## Mus musculus Slc35f5 – Solute carrier family 35 member F5 [Q8R314]

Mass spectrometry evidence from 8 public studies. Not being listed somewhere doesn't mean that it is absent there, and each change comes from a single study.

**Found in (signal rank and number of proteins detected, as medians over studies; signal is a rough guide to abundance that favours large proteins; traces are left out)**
- colon epithelial cells  rank 4200 of 7300 (2 studies, 3900 to 4600)
- colon epithelium (Mus musculus with Citrobacter rodentium)  rank 4200 of 6300 (1 study)
- intestinal epithelial cells  rank 4800 of 7300 (1 study)
- pancreatic islets  rank 5400 of 8500 (2 studies, 5400 to 5500)

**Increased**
- wild-type C. rodentium-attached cells (6 dpi) vs uninfected [EpCAM+ colonic epithelial cells sorted from distal colon of C57BL/6 mice]: 1.6× (n=3)
- CRM12 C. rodentium-attached cells (6 dpi) vs uninfected [EpCAM+ colonic epithelial cells sorted from distal colon of C57BL/6 mice]: 1.6× (n=3)
- C. rodentium-attached vs non-attached cells, wild-type infection at 6 dpi [EpCAM+ colonic epithelial cells sorted from distal colon of C57BL/6 mice]: 1.5× (n=3)
- C. rodentium-attached vs non-attached cells, CRM12 infection at 6 dpi [EpCAM+ colonic epithelial cells sorted from distal colon of C57BL/6 mice]: 1.4× (n=3)
- Lrrc58 siRNA B vs scramble siRNA [primary hepatocytes isolated from mouse liver, cultured]: 1.4× (n=5)